**Serum extracellular vesicle proteins at tuberculosis diagnosis compared with disease-free controls**

Serum vesicle preparations from cohort members sampled when tuberculosis was diagnosed during follow-up were compared with those from participants who stayed disease-free for 15 months. Vesicles were isolated by polymer precipitation and digested in gel. They were measured by label-free data-independent acquisition against human and Mycobacterium tuberculosis sequences.

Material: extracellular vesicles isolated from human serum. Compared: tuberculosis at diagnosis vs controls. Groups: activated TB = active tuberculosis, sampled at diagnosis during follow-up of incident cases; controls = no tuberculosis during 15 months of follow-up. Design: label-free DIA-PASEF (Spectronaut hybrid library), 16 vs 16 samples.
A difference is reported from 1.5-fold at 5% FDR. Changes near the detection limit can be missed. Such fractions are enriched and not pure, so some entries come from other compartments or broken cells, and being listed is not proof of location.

Of 410 proteins tested, 16 were higher and 10 lower in “activated TB” than in “controls”.

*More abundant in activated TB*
Symbol,Protein,Fold change,Same direction in,q
CRP,C-reactive protein,15-fold,16/16,2e-05
SAA1,Serum amyloid A-1 protein,5.7-fold,16/16,0.001
S100A8,Protein S100-A8,2.7-fold,14/16,0.03
FTL,Ferritin light chain,2.6-fold,15/15,0.005
ORM1,Alpha-1-acid glycoprotein 1,2.4-fold,15/16,0.002
LRG1,Leucine-rich alpha-2-glycoprotein,2.2-fold,14/16,0.002
FCGR3B,Low affinity immunoglobulin gamma Fc region receptor III-B,2-fold,13/16,0.04
S100A9,Protein S100-A9,2-fold,14/16,0.04
LBP,Lipopolysaccharide-binding protein,2-fold,15/16,0.01
FGG,Fibrinogen gamma chain,1.9-fold,15/16,0.009
FCN2,Ficolin-2,1.9-fold,15/16,0.03
SERPINA3,Alpha-1-antichymotrypsin,1.7-fold,15/16,0.002
FGB,Fibrinogen beta chain,1.7-fold,16/16,0.005
C9,Complement component C9,1.7-fold,14/16,0.004
ICAM1,Intercellular adhesion molecule 1,1.6-fold,15/16,0.04
MYH9,Myosin-9,1.6-fold,14/14,0.03

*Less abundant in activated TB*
Symbol,Protein,Fold change,Same direction in,q
RBP4,Retinol-binding protein 4,1.7-fold,15/16,0.002
GPLD1,Phosphatidylinositol-glycan-specific phospholipase D,1.6-fold,16/16,0.02
APOM,Apolipoprotein M,1.6-fold,14/16,0.04
PGLYRP2,N-acetylmuramoyl-L-alanine amidase,1.6-fold,12/16,0.04
TF,Serotransferrin,1.6-fold,15/16,0.005
SERPINA5,Plasma serine protease inhibitor,1.6-fold,15/16,0.003
FN1,Fibronectin,1.5-fold,14/16,0.04
LUM,Lumican,1.5-fold,13/16,0.04
HRG,Histidine-rich glycoprotein,1.5-fold,12/16,0.04
CRTAC1,Cartilage acidic protein 1,1.5-fold,16/16,0.02

The increases combine acute-phase reactants (C-reactive protein, serum amyloid A-1, alpha-1-acid glycoprotein, alpha-1-antichymotrypsin) with neutrophil proteins such as S100A8, S100A9 and FCGR3B. Transferrin, retinol-binding protein 4 and histidine-rich glycoprotein decrease, as is typical of inflammation. Soluble serum proteins co-precipitate with the vesicles, so much of this reflects the systemic response.